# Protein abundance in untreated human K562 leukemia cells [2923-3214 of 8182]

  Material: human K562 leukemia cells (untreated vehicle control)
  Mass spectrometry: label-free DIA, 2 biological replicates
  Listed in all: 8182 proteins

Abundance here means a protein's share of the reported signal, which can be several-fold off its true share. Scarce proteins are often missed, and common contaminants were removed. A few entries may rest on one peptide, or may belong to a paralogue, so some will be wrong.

| rank | gene name | description | amount (ppm) | seen in |
| --- | --- | --- | --- | --- |
| 2923 | UBE2Z | Ubiquitin-conjugating enzyme E2 Z | 51 | 2/2 |
| 2924 | RBM22 | Pre-mRNA-splicing factor RBM22 | 51 | 2/2 |
| 2925 | MORC3 | MORC family CW-type zinc finger protein 3 | 51 | 2/2 |
| 2926 | MTMR1 | Phosphatidylinositol-3-phosphate phosphatase MTMR1 | 51 | 2/2 |
| 2927 | GPX4 | Phospholipid hydroperoxide glutathione peroxidase GPX4 | 51 | 2/2 |
| 2928 | PITRM1 | Presequence protease, mitochondrial | 51 | 2/2 |
| 2929 | GNAI2 | Guanine nucleotide-binding protein G(i) subunit alpha-2 | 51 | 2/2 |
| 2930 | GOLGA5 | Golgin subfamily A member 5 | 51 | 2/2 |
| 2931 | NVL | Nuclear valosin-containing protein-like | 51 | 2/2 |
| 2932 | PUM1 | Pumilio homolog 1 | 51 | 2/2 |
| 2933 | PCYT2 | Ethanolamine-phosphate cytidylyltransferase | 51 | 2/2 |
| 2934 | PRKCI | Protein kinase C iota type | 51 | 2/2 |
| 2935 | SPTLC1 | Serine palmitoyltransferase 1 | 51 | 2/2 |
| 2936 | CORO7 | Coronin-7 | 51 | 2/2 |
| 2937 | RTRAF | RNA transcription, translation and transport factor protein | 51 | 2/2 |
| 2938 | KAT8 | Histone acetyltransferase KAT8 | 51 | 2/2 |
| 2939 | CDC123 | Translation initiation factor eIF2 assembly protein | 51 | 2/2 |
| 2940 | FTL | Ferritin light chain | 51 | 2/2 |
| 2941 | MFAP1 | Microfibrillar-associated protein 1 | 51 | 2/2 |
| 2942 | ZNF587 | Zinc finger protein 587 | 51 | 2/2 |
| 2943 | MRPL58 | Large ribosomal subunit protein mL62 | 51 | 2/2 |
| 2944 | PDPK1 | 3-phosphoinositide-dependent protein kinase 1 | 51 | 2/2 |
| 2945 | TRMT1 | tRNA (guanine(26)-N(2))-dimethyltransferase | 51 | 2/2 |
| 2946 | FNDC3A | Fibronectin type-III domain-containing protein 3A | 51 | 2/2 |
| 2947 | SCP2 | Sterol carrier protein 2 | 51 | 2/2 |
| 2948 | SPG7 | Mitochondrial inner membrane m-AAA protease component paraplegin | 51 | 2/2 |
| 2949 | CPSF1 | Cleavage and polyadenylation specificity factor subunit 1 | 51 | 2/2 |
| 2950 | RAB11FIP1 | Rab11 family-interacting protein 1 | 51 | 2/2 |
| 2951 | RECQL5 | ATP-dependent DNA helicase Q5 | 51 | 2/2 |
| 2952 | DDX56 | Probable ATP-dependent RNA helicase DDX56 | 51 | 2/2 |
| 2953 | POP4 | Ribonuclease P protein subunit p29 | 51 | 2/2 |
| 2954 | BSDC1 | BSD domain-containing protein 1 | 51 | 2/2 |
| 2955 | CYB5R1 | NADH-cytochrome b5 reductase 1 | 51 | 2/2 |
| 2956 | RNGTT | mRNA-capping enzyme | 51 | 2/2 |
| 2957 | LRRFIP2 | Leucine-rich repeat flightless-interacting protein 2 | 51 | 2/2 |
| 2958 | KTI12 | Protein KTI12 homolog | 51 | 2/2 |
| 2959 | SNRPC | U1 small nuclear ribonucleoprotein C | 50 | 2/2 |
| 2960 | QTRT2 | Queuine tRNA-ribosyltransferase accessory subunit 2 | 50 | 2/2 |
| 2961 | RABL3 | Rab-like protein 3 | 50 | 2/2 |
| 2962 | DNAAF5 | Dynein axonemal assembly factor 5 | 50 | 2/2 |
| 2963 | ANXA4 | Annexin A4 | 50 | 2/2 |
| 2964 | ORC2 | Origin recognition complex subunit 2 | 50 | 2/2 |
| 2965 | LMTK2 | Serine/threonine-protein kinase LMTK2 | 50 | 2/2 |
| 2966 | SPATS2L | SPATS2-like protein | 50 | 2/2 |
| 2967 | EDC3 | Enhancer of mRNA-decapping protein 3 | 50 | 2/2 |
| 2968 | CSPP1 | Centrosome and spindle pole-associated protein 1 | 50 | 2/2 |
| 2969 | SAP18 | Histone deacetylase complex subunit SAP18 | 50 | 2/2 |
| 2970 | ERMP1 | Endoplasmic reticulum metallopeptidase 1 | 50 | 2/2 |
| 2971 | GPAM | Glycerol-3-phosphate acyltransferase 1, mitochondrial | 50 | 2/2 |
| 2972 | PHB2 | Prohibitin-2 | 50 | 2/2 |
| 2973 | KDM2A | Lysine-specific demethylase 2A | 50 | 2/2 |
| 2974 | RUFY1 | RUN and FYVE domain-containing protein 1 | 50 | 2/2 |
| 2975 | PCF11 | Pre-mRNA cleavage complex 2 protein Pcf11 | 50 | 2/2 |
| 2976 | PITPNA | Phosphatidylinositol transfer protein alpha isoform | 50 | 2/2 |
| 2977 | LSM14A | Protein LSM14 homolog A | 50 | 2/2 |
| 2978 | AP3M1 | AP-3 complex subunit mu-1 | 50 | 2/2 |
| 2979 | LDAH | Lipid droplet-associated hydrolase | 50 | 2/2 |
| 2980 | CHUK | Inhibitor of nuclear factor kappa-B kinase subunit alpha | 50 | 2/2 |
| 2981 | PAXX | Protein PAXX | 50 | 2/2 |
| 2982 | FNBP1L | Formin-binding protein 1-like | 50 | 2/2 |
| 2983 | BABAM2 | BRISC and BRCA1-A complex member 2 | 50 | 2/2 |
| 2984 | NSMAF | Protein FAN | 50 | 2/2 |
| 2985 | FUCA2 | Plasma alpha-L-fucosidase | 50 | 2/2 |
| 2986 | HFE | Hereditary hemochromatosis protein | 50 | 2/2 |
| 2987 | INPP1 | Inositol polyphosphate 1-phosphatase | 50 | 2/2 |
| 2988 | GFUS | GDP-L-fucose synthase | 50 | 2/2 |
| 2989 | SUGP2 | SURP and G-patch domain-containing protein 2 | 50 | 2/2 |
| 2990 | SQLE | Squalene monooxygenase | 50 | 2/2 |
| 2991 | LRIG2 | Leucine-rich repeats and immunoglobulin-like domains protein 2 | 50 | 2/2 |
| 2992 | DICER1 | Endoribonuclease Dicer | 50 | 2/2 |
| 2993 | TESC | Calcineurin B homologous protein 3 | 50 | 2/2 |
| 2994 | FDFT1 | Squalene synthase | 50 | 2/2 |
| 2995 | RNF169 | E3 ubiquitin-protein ligase RNF169 | 50 | 2/2 |
| 2996 | PPP3CC | Serine/threonine-protein phosphatase 2B catalytic subunit gamma isoform | 50 | 2/2 |
| 2997 | TUT1 | Speckle targeted PIP5K1A-regulated poly(A) polymerase | 50 | 2/2 |
| 2998 | SORD | Sorbitol dehydrogenase | 50 | 2/2 |
| 2999 | SIRT2 | NAD-dependent protein deacetylase sirtuin-2 | 50 | 2/2 |
| 3000 | CRK | Adapter molecule crk | 50 | 2/2 |
| 3001 | NFATC2 | Nuclear factor of activated T-cells, cytoplasmic 2 | 50 | 2/2 |
| 3002 | SMG8 | Nonsense-mediated mRNA decay factor SMG8 | 50 | 2/2 |
| 3003 | TRIP13 | Pachytene checkpoint protein 2 homolog | 50 | 2/2 |
| 3004 | EXT2 | Exostosin-2 | 50 | 2/2 |
| 3005 | PCIF1 | mRNA (2'-O-methyladenosine-N(6)-)-methyltransferase | 50 | 2/2 |
| 3006 | IKZF1 | DNA-binding protein Ikaros | 50 | 2/2 |
| 3007 | GPATCH4 | G patch domain-containing protein 4 | 49 | 2/2 |
| 3008 | WDR18 | WD repeat-containing protein 18 | 49 | 2/2 |
| 3009 | SMARCAD1 | SWI/SNF-related matrix-associated actin-dependent regulator of chromatin subfamily A containing DEAD/H box 1 | 49 | 2/2 |
| 3010 | RPL38 | Large ribosomal subunit protein eL38 | 49 | 2/2 |
| 3011 | PCCA | Propionyl-CoA carboxylase alpha chain, mitochondrial | 49 | 2/2 |
| 3012 | STK10 | Serine/threonine-protein kinase 10 | 49 | 2/2 |
| 3013 | POLR2G | DNA-directed RNA polymerase II subunit RPB7 | 49 | 2/2 |
| 3014 | RMDN3 | Regulator of microtubule dynamics protein 3 | 49 | 2/2 |
| 3015 | SCAI | Protein SCAI | 49 | 2/2 |
| 3016 | AKAP17A | A-kinase anchor protein 17A | 49 | 2/2 |
| 3017 | VPS51 | Vacuolar protein sorting-associated protein 51 homolog | 49 | 2/2 |
| 3018 | EXOC6 | Exocyst complex component 6 | 49 | 2/2 |
| 3019 | PNISR | Arginine/serine-rich protein PNISR | 49 | 2/2 |
| 3020 | SNX3 | Sorting nexin-3 | 49 | 2/2 |
| 3021 | PSMF1 | Proteasome inhibitor PI31 subunit | 49 | 2/2 |
| 3022 | POLR3B | DNA-directed RNA polymerase III subunit RPC2 | 49 | 2/2 |
| 3023 | ARHGAP18 | Rho GTPase-activating protein 18 | 49 | 2/2 |
| 3024 | UGDH | UDP-glucose 6-dehydrogenase | 49 | 2/2 |
| 3025 | SRA1 | Steroid receptor RNA activator 1 | 49 | 2/2 |
| 3026 | STX4 | Syntaxin-4 | 49 | 2/2 |
| 3027 | FNBP1 | Formin-binding protein 1 | 49 | 2/2 |
| 3028 | UFC1 | Ubiquitin-fold modifier-conjugating enzyme 1 | 49 | 2/2 |
| 3029 | ADI1 | Acireductone dioxygenase | 49 | 2/2 |
| 3030 | LRCH3 | DISP complex protein LRCH3 | 49 | 2/2 |
| 3031 | PTBP3 | Polypyrimidine tract-binding protein 3 | 49 | 2/2 |
| 3032 | NLRP2 | NACHT, LRR and PYD domains-containing protein 2 | 49 | 2/2 |
| 3033 | RPA3 | Replication protein A 14 kDa subunit | 49 | 2/2 |
| 3034 | WDR4 | tRNA (guanine-N(7)-)-methyltransferase non-catalytic subunit WDR4 | 49 | 2/2 |
| 3035 | GGA1 | ADP-ribosylation factor-binding protein GGA1 | 49 | 2/2 |
| 3036 | DHX36 | ATP-dependent DNA/RNA helicase DHX36 | 49 | 2/2 |
| 3037 | PHKB | Phosphorylase b kinase regulatory subunit beta | 49 | 2/2 |
| 3038 | ANKRD12 | Ankyrin repeat domain-containing protein 12 | 49 | 2/2 |
| 3039 | DDX11 | ATP-dependent DNA helicase DDX11 | 49 | 2/2 |
| 3040 | SATB2 | DNA-binding protein SATB2 | 49 | 2/2 |
| 3041 | TSR2 | Pre-rRNA-processing protein TSR2 homolog | 49 | 2/2 |
| 3042 | RPRD1A | Regulation of nuclear pre-mRNA domain-containing protein 1A | 49 | 2/2 |
| 3043 | CLIC4 | Chloride intracellular channel protein 4 | 49 | 2/2 |
| 3044 | KLHL11 | Kelch-like protein 11 | 49 | 2/2 |
| 3045 | UBQLN2 | Ubiquilin-2 | 49 | 2/2 |
| 3046 | CAMSAP1 | Calmodulin-regulated spectrin-associated protein 1 | 49 | 2/2 |
| 3047 | NOP14 | Nucleolar protein 14 | 49 | 2/2 |
| 3048 | TIA1 | Cytotoxic granule associated RNA binding protein TIA1 | 49 | 2/2 |
| 3049 | TXNL4A | Thioredoxin-like protein 4A | 49 | 2/2 |
| 3050 | HAUS5 | HAUS augmin-like complex subunit 5 | 49 | 2/2 |
| 3051 | CRCP | DNA-directed RNA polymerase III subunit RPC9 | 49 | 2/2 |
| 3052 | CHEK1 | Serine/threonine-protein kinase Chk1 | 48 | 2/2 |
| 3053 | RUFY3 | Protein RUFY3 | 48 | 2/2 |
| 3054 | LIN54 | Protein lin-54 homolog | 48 | 2/2 |
| 3055 | TRA2B | Transformer-2 protein homolog beta | 48 | 2/2 |
| 3056 | CLPTM1 | Putative lipid scramblase CLPTM1 | 48 | 2/2 |
| 3057 | DNASE2 | Deoxyribonuclease-2-alpha | 48 | 2/2 |
| 3058 | MTCL1 | Microtubule cross-linking factor 1 | 48 | 2/2 |
| 3059 | STX18 | Syntaxin-18 | 48 | 2/2 |
| 3060 | ATG16L1 | Autophagy-related protein 16-1 | 48 | 2/2 |
| 3061 | CD2BP2 | CD2 antigen cytoplasmic tail-binding protein 2 | 48 | 2/2 |
| 3062 | MARCHF6 | E3 ubiquitin-protein ligase MARCHF6 | 48 | 2/2 |
| 3063 | DMXL1 | DmX-like protein 1 | 48 | 2/2 |
| 3064 | PDCD7 | Programmed cell death protein 7 | 48 | 2/2 |
| 3065 | ATP13A1 | Endoplasmic reticulum transmembrane helix translocase | 48 | 2/2 |
| 3066 | SNRPB2 | U2 small nuclear ribonucleoprotein B'' | 48 | 2/2 |
| 3067 | RNF40 | E3 ubiquitin-protein ligase BRE1B | 48 | 2/2 |
| 3068 | RBBP6 | E3 ubiquitin-protein ligase RBBP6 | 48 | 2/2 |
| 3069 | WWP2 | NEDD4-like E3 ubiquitin-protein ligase WWP2 | 48 | 2/2 |
| 3070 | ZC3H13 | Zinc finger CCCH domain-containing protein 13 | 48 | 2/2 |
| 3071 | ATXN2 | Ataxin-2 | 48 | 2/2 |
| 3072 | WDR55 | WD repeat-containing protein 55 | 48 | 2/2 |
| 3073 | TPD52L1 | Tumor protein D53 | 48 | 2/2 |
| 3074 | HACL1 | 2-hydroxyacyl-CoA lyase 1 | 48 | 2/2 |
| 3075 | ZZEF1 | Zinc finger ZZ-type and EF-hand domain-containing protein 1 | 48 | 2/2 |
| 3076 | MPHOSPH6 | M-phase phosphoprotein 6 | 48 | 2/2 |
| 3077 | TIMP3 | Metalloproteinase inhibitor 3 | 48 | 2/2 |
| 3078 | SARS2 | Serine--tRNA ligase, mitochondrial | 48 | 2/2 |
| 3079 | RBFOX2 | RNA binding protein fox-1 homolog 2 | 48 | 2/2 |
| 3080 | GLYR1 | Cytokine-like nuclear factor N-PAC | 48 | 2/2 |
| 3081 | CCNL1 | Cyclin-L1 | 48 | 2/2 |
| 3082 | CASK | Peripheral plasma membrane protein CASK | 48 | 2/2 |
| 3083 | PRC1 | Protein regulator of cytokinesis 1 | 48 | 2/2 |
| 3084 | KLC4 | Kinesin light chain 4 | 48 | 2/2 |
| 3085 | COA4 | Cytochrome c oxidase assembly factor 4 homolog, mitochondrial | 48 | 2/2 |
| 3086 | TAOK2 | Serine/threonine-protein kinase TAO2 | 48 | 2/2 |
| 3087 | RNF114 | E3 ubiquitin-protein ligase RNF114 | 48 | 2/2 |
| 3088 | SMYD3 | Histone-lysine N-methyltransferase SMYD3 | 48 | 2/2 |
| 3089 | TCF20 | Transcription factor 20 | 48 | 2/2 |
| 3090 | XPO6 | Exportin-6 | 48 | 2/2 |
| 3091 | TMEM63B | Mechanosensitive cation channel TMEM63B | 48 | 2/2 |
| 3092 | DBNL | Drebrin-like protein | 48 | 2/2 |
| 3093 | MAN1A1 | Mannosyl-oligosaccharide 1,2-alpha-mannosidase IA | 48 | 2/2 |
| 3094 | GSE1 | Genetic suppressor element 1 | 47 | 2/2 |
| 3095 | RAD54B | DNA repair and recombination protein RAD54B | 47 | 2/2 |
| 3096 | PARP14 | Protein mono-ADP-ribosyltransferase PARP14 | 47 | 2/2 |
| 3097 | SNRPA | U1 small nuclear ribonucleoprotein A | 47 | 2/2 |
| 3098 | PCYOX1L | Prenylcysteine oxidase 1-like | 47 | 2/2 |
| 3099 | BRD1 | Bromodomain-containing protein 1 | 47 | 2/2 |
| 3100 | SLAIN2 | SLAIN motif-containing protein 2 | 47 | 2/2 |
| 3101 | GET4 | Golgi to ER traffic protein 4 homolog | 47 | 2/2 |
| 3102 | MRPL42 | Large ribosomal subunit protein mL42 | 47 | 2/2 |
| 3103 | RRP7A | Ribosomal RNA-processing protein 7 homolog A | 47 | 2/2 |
| 3104 | PRIM2 | DNA primase large subunit | 47 | 2/2 |
| 3105 | CRELD2 | Protein disulfide isomerase CRELD2 | 47 | 2/2 |
| 3106 | RAP1GAP | Rap1 GTPase-activating protein 1 | 47 | 2/2 |
| 3107 | SAR1B | Small COPII coat GTPase SAR1B | 47 | 2/2 |
| 3108 | CDK5RAP1 | Mitochondrial tRNA methylthiotransferase CDK5RAP1 | 47 | 2/2 |
| 3109 | ESPL1 | Separin | 47 | 2/2 |
| 3110 | FNTA | Protein farnesyltransferase/geranylgeranyltransferase type-1 subunit alpha | 47 | 2/2 |
| 3111 | HTT | Huntingtin | 47 | 2/2 |
| 3112 | ATP6V1E1 | V-type proton ATPase subunit E 1 | 47 | 2/2 |
| 3113 | KMT2A | Histone-lysine N-methyltransferase 2A | 47 | 2/2 |
| 3114 | CDC42EP1 | Cdc42 effector protein 1 | 47 | 2/2 |
| 3115 | RICTOR | Rapamycin-insensitive companion of mTOR | 47 | 2/2 |
| 3116 | SACS | Sacsin | 47 | 2/2 |
| 3117 | CKS1B | Cyclin-dependent kinases regulatory subunit 1 | 47 | 2/2 |
| 3118 | RXRB | Retinoic acid receptor RXR-beta | 47 | 2/2 |
| 3119 | ERGIC2 | Endoplasmic reticulum-Golgi intermediate compartment protein 2 | 47 | 2/2 |
| 3120 | ZNF593 | Zinc finger protein 593 | 47 | 2/2 |
| 3121 | DYNC2I1 | Cytoplasmic dynein 2 intermediate chain 1 | 47 | 2/2 |
| 3122 | HEBP1 | Heme-binding protein 1 | 47 | 2/2 |
| 3123 | MASTL | Serine/threonine-protein kinase greatwall | 47 | 2/2 |
| 3124 | LARP4 | La-related protein 4 | 47 | 2/2 |
| 3125 | TRIM5 | Tripartite motif-containing protein 5 | 47 | 2/2 |
| 3126 | HIC2 | Hypermethylated in cancer 2 protein | 47 | 2/2 |
| 3127 | RBM6 | RNA-binding protein 6 | 47 | 2/2 |
| 3128 | NEDD4L | E3 ubiquitin-protein ligase NEDD4-like | 47 | 2/2 |
| 3129 | EHD2 | EH domain-containing protein 2 | 47 | 2/2 |
| 3130 | TRMT2B | tRNA (uracil-5-)-methyltransferase homolog B | 47 | 2/2 |
| 3131 | RNF10 | E3 ubiquitin-protein ligase RNF10 | 47 | 2/2 |
| 3132 | RRM2 | Ribonucleoside-diphosphate reductase subunit M2 | 46 | 2/2 |
| 3133 | RFC2 | Replication factor C subunit 2 | 46 | 2/2 |
| 3134 | CDK9 | Cyclin-dependent kinase 9 | 46 | 2/2 |
| 3135 | INTS4 | Integrator complex subunit 4 | 46 | 2/2 |
| 3136 | CHM | Rab proteins geranylgeranyltransferase component A 1 | 46 | 2/2 |
| 3137 | SLC25A1 | Tricarboxylate transport protein, mitochondrial | 46 | 2/2 |
| 3138 | TWNK | Twinkle mtDNA helicase | 46 | 2/2 |
| 3139 | MTNAP1 | Mitochondrial nucleoid-associated protein 1 | 46 | 2/2 |
| 3140 | POLA2 | DNA polymerase alpha subunit B | 46 | 2/2 |
| 3141 | DPM1 | Dolichol-phosphate mannosyltransferase subunit 1 | 46 | 2/2 |
| 3142 | KIFC1 | Kinesin-like protein KIFC1 | 46 | 2/2 |
| 3143 | DTYMK | Thymidylate kinase | 46 | 2/2 |
| 3144 | HMGCL | Hydroxymethylglutaryl-CoA lyase, mitochondrial | 46 | 2/2 |
| 3145 | CMSS1 | Protein CMSS1 | 46 | 2/2 |
| 3146 | KDM5B | Lysine-specific demethylase 5B | 46 | 2/2 |
| 3147 | RMDN1 | Regulator of microtubule dynamics protein 1 | 46 | 2/2 |
| 3148 | SRGAP2 | SLIT-ROBO Rho GTPase-activating protein 2 | 46 | 2/2 |
| 3149 | ILRUN | Protein ILRUN | 46 | 2/2 |
| 3150 | ITFG2 | KICSTOR complex protein ITFG2 | 46 | 2/2 |
| 3151 | TTC5 | Tetratricopeptide repeat protein 5 | 46 | 2/2 |
| 3152 | CSTB | Cystatin-B | 46 | 2/2 |
| 3153 | EIF1AD | Probable RNA-binding protein EIF1AD | 46 | 2/2 |
| 3154 | FBXO7 | F-box only protein 7 | 46 | 2/2 |
| 3155 | QSOX2 | Sulfhydryl oxidase 2 | 46 | 2/2 |
| 3156 | LNPEP | Leucyl-cystinyl aminopeptidase | 46 | 2/2 |
| 3157 | CEP135 | Centrosomal protein of 135 kDa | 46 | 2/2 |
| 3158 | BPNT1 | 3'(2'),5'-bisphosphate nucleotidase 1 | 46 | 2/2 |
| 3159 | DLGAP5 | Disks large-associated protein 5 | 46 | 2/2 |
| 3160 | MRPL46 | Large ribosomal subunit protein mL46 | 46 | 2/2 |
| 3161 | PPP1R12A | Protein phosphatase 1 regulatory subunit 12A | 46 | 2/2 |
| 3162 | TP53BP2 | Apoptosis-stimulating of p53 protein 2 | 46 | 2/2 |
| 3163 | SLC25A6 | ADP/ATP translocase 3 | 46 | 2/2 |
| 3164 | DDRGK1 | DDRGK domain-containing protein 1 | 46 | 2/2 |
| 3165 | CDC27 | Cell division cycle protein 27 homolog | 46 | 2/2 |
| 3166 | POGLUT3 | Protein O-glucosyltransferase 3 | 46 | 2/2 |
| 3167 | RRP8 | Ribosomal RNA-processing protein 8 | 46 | 2/2 |
| 3168 | BAG4 | BAG family molecular chaperone regulator 4 | 46 | 2/2 |
| 3169 | MAP4K4 | Mitogen-activated protein kinase kinase kinase kinase 4 | 46 | 2/2 |
| 3170 | RFX1 | MHC class II regulatory factor RFX1 | 46 | 2/2 |
| 3171 | EIF4E2 | Eukaryotic translation initiation factor 4E type 2 | 46 | 2/2 |
| 3172 | LATS1 | Serine/threonine-protein kinase LATS1 | 46 | 2/2 |
| 3173 | DCPS | m7GpppX diphosphatase | 46 | 2/2 |
| 3174 | RFC1 | Replication factor C subunit 1 | 46 | 2/2 |
| 3175 | HEXA | Beta-hexosaminidase subunit alpha | 46 | 2/2 |
| 3176 | DCUN1D5 | DCN1-like protein 5 | 46 | 2/2 |
| 3177 | CT45A10/CT45A8/CT45A9/… | Cancer/testis antigen family 45 member A10 | 46 | 2/2 |
| 3178 | CTDP1 | RNA polymerase II subunit A C-terminal domain phosphatase | 46 | 2/2 |
| 3179 | BUD13 | BUD13 homolog | 46 | 2/2 |
| 3180 | ELF1 | ETS-related transcription factor Elf-1 | 45 | 2/2 |
| 3181 | USP46 | Ubiquitin carboxyl-terminal hydrolase 46 | 45 | 2/2 |
| 3182 | ADK | Adenosine kinase | 45 | 2/2 |
| 3183 | GSPT2 | Eukaryotic peptide chain release factor GTP-binding subunit ERF3B | 45 | 1/2 |
| 3184 | GALK2 | N-acetylgalactosamine kinase | 45 | 2/2 |
| 3185 | SENP3 | Sentrin-specific protease 3 | 45 | 2/2 |
| 3186 | DAB2 | Disabled homolog 2 | 45 | 2/2 |
| 3187 | ACTR5 | Actin-related protein 5 | 45 | 2/2 |
| 3188 | KAT2A | Histone acetyltransferase KAT2A | 45 | 2/2 |
| 3189 | HEXIM1 | Protein HEXIM1 | 45 | 2/2 |
| 3190 | CCDC186 | Coiled-coil domain-containing protein 186 | 45 | 2/2 |
| 3191 | FANCD2 | Fanconi anemia group D2 protein | 45 | 2/2 |
| 3192 | FBXO22 | F-box only protein 22 | 45 | 2/2 |
| 3193 | SNTB2 | Beta-2-syntrophin | 45 | 2/2 |
| 3194 | CLEC11A | C-type lectin domain family 11 member A | 45 | 2/2 |
| 3195 | SRP9 | Signal recognition particle 9 kDa protein | 45 | 2/2 |
| 3196 | POLR2E | DNA-directed RNA polymerases I, II, and III subunit RPABC1 | 45 | 2/2 |
| 3197 | UCKL1 | Uridine-cytidine kinase-like 1 | 45 | 2/2 |
| 3198 | IRF2BP2 | Interferon regulatory factor 2-binding protein 2 | 45 | 2/2 |
| 3199 | FASTKD1 | FAST kinase domain-containing protein 1, mitochondrial | 45 | 2/2 |
| 3200 | GOLPH3 | Golgi phosphoprotein 3 | 45 | 2/2 |
| 3201 | DNAAF10 | Dynein axonemal assembly factor 10 | 45 | 2/2 |
| 3202 | DGCR8 | Microprocessor complex subunit DGCR8 | 45 | 2/2 |
| 3203 | COQ5 | 2-methoxy-6-polyprenyl-1,4-benzoquinol methylase, mitochondrial | 45 | 2/2 |
| 3204 | NHSL3 | NHS-like protein 3 | 45 | 2/2 |
| 3205 | MRPL3 | Large ribosomal subunit protein uL3m | 45 | 2/2 |
| 3206 | PLCB3 | 1-phosphatidylinositol 4,5-bisphosphate phosphodiesterase beta-3 | 45 | 2/2 |
| 3207 | GAS8 | Dynein regulatory complex subunit 4 | 45 | 2/2 |
| 3208 | WDFY1 | WD repeat and FYVE domain-containing protein 1 | 45 | 2/2 |
| 3209 | RAPGEF6 | Rap guanine nucleotide exchange factor 6 | 45 | 2/2 |
| 3210 | NOL4L | Nucleolar protein 4-like | 45 | 2/2 |
| 3211 | RAMAC | RNA guanine-N7 methyltransferase activating subunit | 45 | 2/2 |
| 3212 | INTS10 | Integrator complex subunit 10 | 45 | 2/2 |
| 3213 | CLCC1 | Chloride channel CLIC-like protein 1 | 45 | 2/2 |
| 3214 | DLG1 | Disks large homolog 1 | 45 | 2/2 |